NUP42 Nucleoporin NUP42, Homo sapiens [O15504]

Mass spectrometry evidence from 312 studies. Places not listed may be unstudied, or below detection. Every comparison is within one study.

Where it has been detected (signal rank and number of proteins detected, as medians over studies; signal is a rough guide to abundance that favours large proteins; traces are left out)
• endothelial colony forming cells  #820 of 8300 (1 study)
• monocytes (Homo sapiens with Zika virus)  #1100 of 2800 (1 study)
• IMR-90 cells  #1800 of 7500 (1 study)
• HEK293T cells (Homo sapiens with Severe acute respiratory syndrome coronavirus 2)  #1600 of 5200 (1 study)
• glioma stem cells  #2100 of 6800 (2 studies, 1700 to 2500)
• T-REx-293 cells  #2600 of 7100 (2 studies, 2500 to 2600)
• soleus muscle  #2400 of 5800 (1 study)
• CD34+ hematopoietic stem/progenitor cells  #2700 of 7000 (1 study)
• 293T cells  #2900 of 7600 (1 study)
• Flp-In T-REx 293 cells  #3000 of 8300 (1 study)
• HEK293 Flp-In cells  #3000 of 8400 (1 study)
• MOLM-13 cells  #2700 of 6600 (2 studies, 1800 to 3700)
• Calu-3 cells  #2900 of 7400 (1 study)
• 293T cells (Homo sapiens with Severe acute respiratory syndrome coronavirus 2)  #3000 of 7600 (1 study)
• CD4+ T cells  #3000 of 7700 (2 studies, 2000 to 4000)
• OCI-Ly1 cells  #3100 of 7900 (1 study)
• Huh7 cells (Homo sapiens with Severe acute respiratory syndrome coronavirus 2)  #3000 of 7600 (1 study)
• THP-1 macrophages  #2800 of 6300 (2 studies, 2500 to 3100)
• Flp-In 293 cells  #3100 of 7700 (1 study)
• prostate cancer cells  #2700 of 5800 (2 studies, 900 to 4600)
• Hs 578T cells  #2700 of 5500 (1 study)
• THP-1 macrophages (Homo sapiens with Vaccinia virus)  #3100 of 7200 (1 study)
• Huh7 cells (Homo sapiens with SARS coronavirus)  #2900 of 6500 (1 study)
• mesangial cells  #3100 of 6800 (1 study)
• 22Rv1 cells  #2900 of 6100 (2 studies, 2200 to 3600)
• hCMEC/D3 cells  #2800 of 5500 (2 studies, 1100 to 4400)
• Caco-2 cells  #3200 of 7400 (1 study)
• RC-K8 cells  #3400 of 7800 (1 study)
• LS180 cells  #4000 of 11000 (1 study)
• SW480 cells  #3500 of 8500 (3 studies, 3500 to 4400)
• fibroblasts (Homo sapiens with Human betaherpesvirus 5)  #3200 of 6900 (1 study)
• LNCaP AI cells  #3200 of 6700 (1 study)
• MOLT-4 cells  #2700 of 5000 (1 study)
• HEK293T cells  #3100 of 6400 (25 studies, middle half 2600 to 3500)
• Hep3B2.1-7 cells  #3100 of 6600 (1 study)
• TIG-3 cells  #3200 of 6700 (1 study)
• Caco-2 cells (Homo sapiens with Severe acute respiratory syndrome coronavirus 2)  #3100 of 6100 (2 studies, 2900 to 3200)
• OVCAR-8 cells  #3000 of 6000 (1 study)
• SNU-423 cells  #3200 of 6600 (1 study)
• K562 cells  #3400 of 7300 (11 studies, middle half 2900 to 4000)
• lymphoma cell lines  #3800 of 9100 (1 study)
• mesenchymal stem cells  #3400 of 7200 (2 studies, 2900 to 3900)
• SUM159PT cells  #3200 of 6400 (1 study)
• A549 cells (Homo sapiens with Influenza A virus)  #3800 of 8800 (2 studies, 2700 to 4900)
• acute myeloid leukemia cells  #2700 of 4300 (1 study)
• U937 cells  #3100 of 5800 (2 studies, 2300 to 3900)
• fibroblasts (Homo sapiens with Murine respirovirus)  #3500 of 7300 (1 study)
• KYSE-270 cells  #3700 of 8300 (1 study)
• SNU-C5 cells (Homo sapiens with Escherichia coli)  #4000 of 9100 (1 study)
• KM12 cells  #3400 of 6700 (1 study)
• Huh7 cells  #3600 of 7600 (7 studies, 2700 to 4700)
• HEK293 cells  #3500 of 7200 (22 studies, middle half 2900 to 4200)
• MV4-11 cells  #3800 of 8400 (2 studies, 3300 to 4400)
• SNU-C5 cells  #3700 of 8000 (1 study)
• OV231 cells  #3600 of 7200 (1 study)
• MIA PaCa-2 cells  #3500 of 6800 (5 studies, 3200 to 4800)
• KBM-7 cells  #3700 of 7500 (1 study)
• stem cell-derived islets  #2900 of 4700 (1 study)
• NT2-D1 cells  #3000 of 4800 (1 study)
• MDA-MB-231 cells  #3400 of 6400 (9 studies, middle half 3000 to 4600)
• embryonic stem cells  #3700 of 7200 (5 studies, 3000 to 4500)
• A431 cells  #3800 of 8000 (2 studies, 3200 to 4500)
• Jurkat cells  #3900 of 8100 (4 studies, 3200 to 4900)
• BeWo b30 cells  #2800 of 4000 (1 study)
• embryoid bodies  #4300 of 9500 (1 study)
• HAP1 cells  #3700 of 7100 (7 studies, 2900 to 4600)
• Panc 10.05 cells  #3300 of 5500 (1 study)
• HMC3 cells  #4000 of 8100 (2 studies, 3600 to 4400)
• Kasumi-1 cells  #3000 of 4500 (1 study)
• HMy2.C1R cells  #3900 of 7700 (1 study)
• SK-N-BE(2)-C cells  #3100 of 4700 (1 study)
• osteosarcoma cells  #3800 of 7100 (1 study)
• SU.86.86 cells  #4000 of 7900 (1 study)
• U2OS cells  #3900 of 7800 (6 studies, 3000 to 5900)
• fibroblasts  #3800 of 7300 (3 studies, 3500 to 4700)
• pancreatic cancer cells  #3800 of 7000 (2 studies, 3500 to 4000)
• HaCaT cells (Homo sapiens with Human alphaherpesvirus 1)  #3400 of 5800 (1 study)
• NCI-H1568 cells  #3800 of 7200 (1 study)
• HFFF-TERT fibroblasts (Homo sapiens with Human betaherpesvirus 5)  #4000 of 7800 (1 study)
• HaCaT cells  #4100 of 8400 (3 studies, 3500 to 4700)
• Huh7 cells (Homo sapiens with MERS coronavirus)  #3700 of 6900 (1 study)
• RH36 cells  #2900 of 4300 (1 study)
• Calu-3 cells (Homo sapiens with Severe acute respiratory syndrome coronavirus 2)  #3900 of 7400 (3 studies, 3200 to 5300)
• bone marrow mesenchymal stem cells  #3800 of 7100 (1 study)
• SK-N-BE(2) cells  #3700 of 6800 (2 studies, 3500 to 4000)
• DLD-1 cells  #4400 of 9300 (2 studies, 4200 to 4600)
• iPSC-derived neurons  #3700 of 6300 (2 studies, 3200 to 4100)
• AC16 cells (Homo sapiens with Severe acute respiratory syndrome coronavirus 2)  #3100 of 4400 (1 study)
• giant cell tumor of bone cells  #3900 of 7000 (1 study)
• hESC-derived organoids  #3900 of 7200 (1 study)
• HepG2 cells  #4100 of 7800 (12 studies, middle half 3300 to 4800)
• A375 cells  #4200 of 8000 (4 studies, 3300 to 5200)
• MM.1S cells  #3900 of 6900 (4 studies, 3500 to 4400)
• colon organoids  #3900 of 6800 (1 study)
• HT-29 cells  #4500 of 9100 (3 studies, 2200 to 5600)
• BE(2)-C cells  #4100 of 7400 (1 study)
• GP2d cells  #3900 of 6700 (1 study)
• A549-ACE2 cells  #3800 of 6300 (1 study)
• induced pluripotent stem cells  #4200 of 7900 (10 studies, middle half 4100 to 4500)
• NCI-H929 cells  #4400 of 8500 (1 study)
• SH-SY5Y cells  #4300 of 8100 (8 studies, middle half 4100 to 4500)
• A549-ACE2 cells (Homo sapiens with Severe acute respiratory syndrome coronavirus 2)  #3800 of 6300 (1 study)
• HUVEC-CS cells  #3700 of 5900 (1 study)
• mobilized peripheral blood CD34+ cells  #4400 of 8300 (1 study)
• LP-1 cells  #4400 of 8100 (1 study)
• SEM cells  #4400 of 8100 (1 study)
• Ramos cells  #3900 of 6600 (1 study)
• A549 cells  #4200 of 7500 (12 studies, middle half 3500 to 4900)
• skin tumor  #3900 of 6500 (1 study)
• iPSC-derived astrocytes  #3600 of 5200 (1 study)
• SK-MEL-28 cells  #5100 of 11000 (1 study)
• LS174T cells  #3800 of 6000 (1 study)
• D283 Med cells  #4800 of 9600 (1 study)
• OPM-2 cells  #4500 of 8100 (1 study)
• leukemic stem/progenitor cells  #4400 of 7800 (1 study)
• urothelial cells (Homo sapiens with BK polyomavirus)  #4300 of 7500 (1 study)
• WM239A cells  #4200 of 7200 (1 study)
• cancer cell lines  #4100 of 6900 (2 studies, 4000 to 4300)
• H4 cells  #3600 of 5100 (1 study)
• MCF7 and T47D cells  #4300 of 7400 (1 study)
• AMO-1 cells  #3600 of 5300 (1 study)
• osteoblasts  #4200 of 7100 (1 study)
• urothelial cells  #4400 of 7500 (1 study)
• HFFF2 cells (Homo sapiens with Human betaherpesvirus 5)  #4100 of 6800 (1 study)
• JJN-3 cells  #4600 of 8400 (1 study)
• BT-549 cells  #4400 of 7500 (1 study)
• N/TERT-1 keratinocytes  #4200 of 6900 (1 study)
• NCI-H660 cells  #5000 of 9500 (1 study)
• iPSC-derived cardiomyocytes  #5400 of 11000 (1 study)
• EBC-1 cells  #4300 of 7100 (1 study)
• HCT116 cells  #4200 of 6700 (9 studies, middle half 4100 to 4400)
• colorectal cancer organoids  #4100 of 6400 (1 study)
• 1321N1 cells  #5400 of 11000 (1 study)
• NCI-H1975 cells  #4600 of 7900 (1 study)
• umbilical vein endothelial cells  #4200 of 6500 (1 study)
• LNCaP cells  #4600 of 7800 (2 studies, 4500 to 4700)
• colon cancer cells  #4100 of 6100 (1 study)
• SKOV3-IP1 cells  #4200 of 6300 (1 study)
• MCF7 cells  #4700 of 7900 (8 studies, middle half 4200 to 5500)
• iPSC-derived neural cells  #4800 of 8300 (1 study)
• dermal fibroblasts  #4200 of 6300 (2 studies, 2500 to 5900)
• OVCAR-3 cells  #4900 of 8700 (2 studies, 4800 to 5000)
• A549 cells (Homo sapiens with Simian adenovirus Y25 with Severe acute respiratory syndrome coronavirus 2)  #4200 of 6400 (1 study)
• MDA-MB-468 cells  #5500 of 11000 (1 study)
• A-498 cells  #4600 of 7400 (1 study)
• iPSC-derived midbrain progenitor cells  #4400 of 6700 (1 study)
• articular chondrocytes  #4600 of 7200 (1 study)
• iPSC-derived macrophages  #5100 of 9100 (1 study)
• skin organoid epidermis  #4500 of 7100 (1 study)
• iPSC-derived endothelial cells  #4400 of 6700 (1 study)
• CD8+ CAR-T cells  #4300 of 6400 (1 study)
• A2780 cells  #4700 of 7600 (2 studies, 4300 to 5100)
• MFM223 and MDA-MB-231 cells  #4500 of 6900 (1 study)
• TEX cells  #4500 of 6800 (1 study)
• PANC-1 cells  #5000 of 8200 (2 studies, 4700 to 5200)
• SK-MEL-2 cells  #4900 of 8000 (1 study)
• PC-3 cells  #4800 of 7700 (2 studies, 4000 to 5600)
• T-ALL cells  #4700 of 7500 (1 study)
• dermal microvascular endothelial cells  #4500 of 6700 (2 studies)
• HFFF2 cells  #4500 of 6700 (1 study)
• renal proximal tubular epithelial cells  #4800 of 7500 (1 study)
• HT-1080 cells  #5100 of 8500 (2 studies, 5000 to 5300)
• Merkel cell carcinoma xenograft tumor (Homo sapiens with Mus musculus)  #5700 of 11000 (1 study)
• neural stem cells  #5100 of 8400 (2 studies, 4500 to 5700)
• foreskin fibroblasts  #5300 of 9000 (1 study)
• trophectoderm-like cells  #5200 of 8600 (1 study)
• TT cells  #5000 of 8100 (1 study)
• HFFF-TERT fibroblasts (Homo sapiens with human cytomegalovirus)  #4800 of 7300 (1 study)
• QBI-293 cells  #4700 of 7000 (1 study)
• renal proximal tubular epithelial cells (Homo sapiens with BK polyomavirus)  #4900 of 7500 (1 study)
• VCaP cells  #4700 of 7100 (1 study)
• BLM cells  #5000 of 7700 (1 study)
• AsPC-1 cells  #4600 of 6700 (1 study)
• gastric cancer cell lines  #5000 of 7500 (1 study)
• jejunal enteroids  #4700 of 6700 (1 study)
• GAMG cells  #4900 of 7400 (1 study)
• NCI-H2030 cells  #5100 of 7900 (1 study)
• PSN1 cells  #5400 of 8900 (1 study)
• COR-L24 cells  #5300 of 8500 (1 study)
• SW1990 cells  #4900 of 7000 (1 study)
• MD55A3 cells  #5100 of 7700 (1 study)
• MEG-01 cells  #5100 of 7400 (1 study)
• RKO cells  #5000 of 7300 (3 studies, 3400 to 5000)
• MEL202 R625G-DEG cells  #5300 of 7900 (1 study)
• medulloblastoma  #5400 of 8200 (1 study)
• melanoma  #5100 of 7300 (1 study)
• medulloblastoma tumor  #5400 of 8300 (1 study)
• SK-MEL-147 cells  #5300 of 8000 (1 study)
• hTERT RPE-1 cells  #5300 of 7800 (2 studies, 4800 to 5700)
• HUVEC  #5700 of 8900 (2 studies, 5500 to 5900)
• kidney endothelial cells  #5700 of 8500 (1 study)
• ARPE-19 cells  #5600 of 8300 (1 study)
• brain endothelial cells  #5700 of 8500 (1 study)
• aortic endothelial cells  #5800 of 8600 (1 study)
• cultured cancer cells  #5700 of 8300 (1 study)
• lung  #6200 of 9800 (2 studies, 5600 to 6900)
• lung endothelial cells  #5900 of 8500 (1 study)
• head and neck squamous cell carcinoma tumor  #6200 of 9200 (1 study)
• lentoid bodies  #6000 of 8700 (1 study)
• colorectal tumor  #6500 of 10000 (1 study)

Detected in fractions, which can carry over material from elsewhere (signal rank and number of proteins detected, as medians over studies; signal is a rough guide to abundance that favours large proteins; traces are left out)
• HEK293 cells, polysome fractions 11-20  #360 of 2300 (1 study)
• HEK293 cells, chromatin  #910 of 4500 (1 study)
• HEK293F cells, nucleus  #1100 of 5100 (1 study)
• RPE1 cells, chromatin  #1300 of 4600 (1 study)
• naive pluripotent stem cells, chromatin  #1600 of 5600 (1 study)

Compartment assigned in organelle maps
• nucleus  Flp-In 293 cells, HEK293 cells
• nuclear outer membrane-endoplasmic reticulum membrane network  HEK293 cells
• nucleus/chromatin  U2OS cells

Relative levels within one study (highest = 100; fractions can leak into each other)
• KYSE-270 cells 100, SU.86.86 cells 82, COR-L24 cells 44, TT cells 44
• Hep3B cells 100, PH5CH hepatocytes 94, HuH-6 cells 73, HuH-1 cells 70, down to PLC/PRF/5 cells 35
• MIA PaCa-2 cells 100, Panc 10.05 cells 94, AsPC-1 cells 42, HPAC cells 35, down to PANC-1 cells 14
• PH5CM-LTb1 cells 100, PH5CH-LTm cells 97, Hep3B cells 91, PH5CH cells 85, down to PLC/PRF/5 cells 32
• fractions of neural stem cells: nucleus 100, whole 37, cytosol 18
• fractions of HEK293T cells: SEC61b-positive ER membrane vesicles 100, microsomes 82, whole 35

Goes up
• everolimus vs DMSO, in CT5-3hTERT cancer-associated fibroblast spheroids: 1.9× (n=3)
• narciclasine (24 h) vs DMSO, in human HMC3 microglial cells: 1.7× (n=3)
• Torin2 (24 h) vs DMSO, in human HMC3 microglial cells: 1.6× (n=3)
• iPSC 201B7 vs parental dermal fibroblasts, in human induced pluripotent stem cells 201B7 vs human dermal fibroblasts HDF1388 in culture: 1.8× (n=3)
• 10-fold excess cysteine vs complete medium (24 h), in human K562 cells: 1.9× (n=4)
• long-term estrogen-deprived (LTED) vs parental, both serum-starved and unstimulated, in human MCF7 breast cancer cells: 1.8× (n=3)
• long-term estrogen-deprived (LTED) cells in their own estrogen-free medium vs parental cells in normal medium, in human MCF7 breast cancer cells: 1.9× (n=3)
• long-term estrogen deprivation vs parental regular medium, in human MCF7 breast cancer cells: 2.4× (n=3)
• palbociclib alone (enlarged) vs palbociclib plus Torin1 for 6 days, in human RPE1 cells arrested in G1 with palbociclib: 1.8× (n=3)

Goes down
• osteogenic induction for 14 days vs growth medium (day 0), mock control cells, in human ASC/TERT1 adipose-derived mesenchymal stem cells carrying an empty vector: 1.6× (n=3)
• day 70 vs day 0 of differentiation, in human cerebral organoids derived from stem cells: 2.9× (n=4)
• day 120 vs day 0 of differentiation, in human cerebral organoids derived from stem cells: 2.9× (n=4)
• cortical organoids (IDMA medium) vs undifferentiated iPSCs, in 10-week cortical organoids differentiated from human induced pluripotent stem cells vs human induced pluripotent stem cells (UCLiOO017-A-1 line): quantified only in iPSC (n=3)
• 5 µM FRB44 vs untreated, in patient-derived GNS166 glioma stem cells cultured as adherent neural stem cell cultures: 2.4× (n=4)
• 5 µM FRB56 vs untreated, in patient-derived GNS166 glioma stem cells cultured as adherent neural stem cell cultures: 2.4× (n=4)
• day 1 vs day 0 of neuronal differentiation, in H9 human embryonic stem cells differentiating into induced neurons by NGN2 induction: 1.6× (n=2)
• day 2 vs day 0 of neuronal differentiation, in H9 human embryonic stem cells differentiating into induced neurons by NGN2 induction: 2× (n=2)
• day 4 vs day 0 of neuronal differentiation, in H9 human embryonic stem cells differentiating into induced neurons by NGN2 induction: 2.2× (n=2)
• day 6 vs day 0 of neuronal differentiation, in H9 human embryonic stem cells differentiating into induced neurons by NGN2 induction: 2.2× (n=2); this study has 3 more such comparisons
• day 7 of neuronal induction vs undifferentiated iPSCs, in human iPSC-derived cells carrying doxycycline-inducible NGN2, cultured feeder-free: 1.7× (n=3)
• day 10 of neuronal differentiation vs undifferentiated iPSCs, in human KOLF2.1J iPSCs differentiated into neurons in culture: 1.8× (n=5)
• day 14 of neuronal differentiation vs undifferentiated iPSCs, in human KOLF2.1J iPSCs differentiated into neurons in culture: 2.6× (n=5)
• day 21 of neuronal differentiation vs undifferentiated iPSCs, in human KOLF2.1J iPSCs differentiated into neurons in culture: 3.4× (n=5)
• day 28 of neuronal differentiation vs undifferentiated iPSCs, in human KOLF2.1J iPSCs differentiated into neurons in culture: 3.5× (n=5)
• palbociclib (7 days) vs DMSO, in serum-containing medium, in human MDA-MB-231 breast cancer cells: 1.6× (n=2)
• palbociclib (7 days) vs DMSO, serum-free medium for the last 24 h, in human MDA-MB-231 breast cancer cells: 1.5× (n=3)
• 100 nM crenolanib vs DMSO control, in human MOLM-14 acute myeloid leukemia cells: 1.8× (n=3)
• wheldone (1 µM, 24 h) vs DMSO, in human OV231 ovarian cancer cells: 1.7× (n=3)
• PRLX-93936 (500 nM, 6 h) vs DMSO, in human PANC-1 pancreatic cancer cells: 1.9× (n=2)
• PRLX-93936 (500 nM, 10 h) vs DMSO, in human PANC-1 pancreatic cancer cells: 1.8× (n=3)
• day 3 vs day 0 of neuronal induction, 2D culture, in human ReNcell neural stem cells differentiated into neurons: 1.4× (n=2)
• day 8 vs day 0 of neuronal induction, 2D culture, in human ReNcell neural stem cells differentiated into neurons: 1.6× (n=2)
• day 18 vs day 0 of neuronal induction, 2D culture, in human ReNcell neural stem cells differentiated into neurons: 1.6× (n=2)
• day 8 vs day 0 of neuronal induction, 3D culture, in human ReNcell neural stem cells differentiated into neurons: 1.6× (n=2)
• day 18 vs day 0 of neuronal induction, 3D culture, in human ReNcell neural stem cells differentiated into neurons: 2× (n=2)
• 500 nM decitabine vs untreated, in human SKOV3-IP1 ovarian cancer cells: 1.6× (n=3)
• aging vs control, in human WI-38 fibroblast cells: 1.6×

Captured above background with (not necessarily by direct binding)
• ZCCHC4-GFP pull-down vs GFP alone, in anti-GFP pull-downs from human HEK293 cells expressing ZCCHC4-GFP vs anti-GFP pull-downs from human HEK293 cells expressing GFP: quantified only in ZCCHC4-GFP (n=6)
• anti-CCT3 IP vs mock IgG IP, nuclear fraction, in pull-downs from the nuclear fraction of DSP-crosslinked human HEK293-F cells: quantified only in nucleus CCT3 (n=4)
• organic solvent extraction of cross-linked nucleic acid-protein complexes vs total cell lysate, in human 293T cells: 6.1× (n=3)
• FLAG-Nup50 (aa 1-120) pull-down vs empty vector, in anti-FLAG pull-downs from human HEK293T cells: quantified only in FLAG-Nup50 1-120 (n=3)
• CEP70 CC1-2 fragment pull-down vs RAF1 control pull-down, in anti-FLAG pull-downs from human HEK293T cells transfected with N-terminal Strep-Flag-tagged constructs: quantified only in CEP70 CC1-2 (n=6)
• TurboID-TMEM120A vs TurboID-NES, in streptavidin pull-downs from ER membrane fractions of human HEK293T cells treated with oleic acid: 8.8× (n=3)
• APH1A-miniTurbo pull-down vs GFP-miniTurbo, both DMSO, in streptavidin pull-downs of miniTurbo proximity labelling in human KBM7 cells: 2× (n=3)
• TurboID-TRIM52 pull-down vs TurboID-EGFP pull-down, both untreated, in streptavidin pull-downs of biotinylated proteins from human RKO cells expressing TurboID-TRIM52 vs streptavidin pull-downs of biotinylated proteins from human RKO cells expressing TurboID-EGFP: quantified only in TRIM52 untreated (n=3)
• TRF2 ChIP vs IgG ChIP, in anti-telomere-factor ChIP pull-downs of crosslinked chromatin from human U2OS cells: quantified only in TRF2 ChIP (n=4)
• TRF2 ChIP vs IgG ChIP, in anti-TRF2 ChIP from crosslinked human U2OS cells vs anti-IgG ChIP from crosslinked human U2OS cells: quantified only in TRF2 ChIP (n=4)
• MX2-TurboID fusion vs TurboID released from MX2 (T2A control), no interferon, in streptavidin pull-downs of biotinylated proteins from human U87-MG cells expressing doxycycline-induced MX2 constructs with TurboID: 2.9× (n=4)
• MX2-TurboID fusion vs TurboID released from MX2 (T2A control), both infected with HSV-1, in streptavidin pull-downs of biotinylated proteins from human U87-MG cells expressing doxycycline-induced MX2 constructs with TurboID: 2.7× (n=4)

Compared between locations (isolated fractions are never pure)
• nucleus vs cytosol, resting cells, in Homo sapiens CD4+ T cells: 6.8× higher (n=3)
• nucleus vs cytoplasm in mock-infected cells, in Homo sapiens cultured cells: quantified only in mock nucleus (n=4)
• foreskin fibroblasts vs HS980 embryonic stem cells, in Homo sapiens: 1.3× lower (n=3)
• nuclear vs cytoplasmic fraction, mock-infected, in Homo sapiens foreskin fibroblasts: 16× higher (n=3)
• nuclear fraction vs cytoplasmic fraction, in Homo sapiens HEK293F cells: 10× higher (n=4)
• microsomes vs cell lysate, in human HEK293T cells expressing cleavable epitope-tagged SEC61b: 2.3× higher (n=3)
• HepG2 cells vs PH5CH hepatocytes, in Homo sapiens: 1.7× lower (n=3)
• HLE cells vs PH5CH hepatocytes, in Homo sapiens: 2× lower (n=3)
• HUVECs vs iPSCs, in Homo sapiens: 2.2× lower (n=3)
• nucleus vs whole cell input, in human neural stem cells: 2.7× higher (n=4)
• nucleus vs cytosol, in human neural stem cells: 5.4× higher (n=4)
• PC3 vs 22RV1 cells, both vehicle controls in full medium, in Homo sapiens: 2.8× lower (n=2)

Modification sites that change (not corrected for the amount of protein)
• S104 phosphorylation (O15504): okadaic acid vs untreated, in human retinal pigment epithelial cells: 1.6× higher (n=3)
• S106 phosphorylation (O15504): MRTX1257 (24 h) vs DMSO, in human NCI-H358 lung cancer cells: 1.5× lower (n=4)
• S106 phosphorylation (O15504): MRTX1257 (24 h) vs DMSO, in human MIA PaCa-2 pancreatic cancer cells: 1.7× lower (n=4)
• S106 phosphorylation (O15504): copanlisib (24 h) vs vehicle control (24 h), in human pancreatic ductal adenocarcinoma cells: 1.7× lower (n=3)
• S106 phosphorylation (O15504): copanlisib plus subasumstat (24 h) vs vehicle control (24 h), in human pancreatic ductal adenocarcinoma cells: 1.9× lower (n=3)
• S106 phosphorylation (O15504): MRTX1257 (24 h) vs DMSO, in human SW837 colorectal cancer cells: 1.4× lower (n=4)
• S305 phosphorylation (O15504): cisplatin for 24 h vs untreated, V5-CT45 cells, in human OVCAR5 ovarian cancer cells: 2.3× higher (n=4)
• S317 phosphorylation (O15504): 10% serum (10 min) vs untreated, in human ML-1 cells: 2.7× higher (n=4)
• S347 phosphorylation (O15504): 10% serum (10 min) vs untreated, in human cardiac myocytes (HCM) in culture: 2× higher (n=4)
• S82 phosphorylation (O15504): 10% serum (10 min) vs untreated, in human BT-474 cells: 5.8× lower (n=4)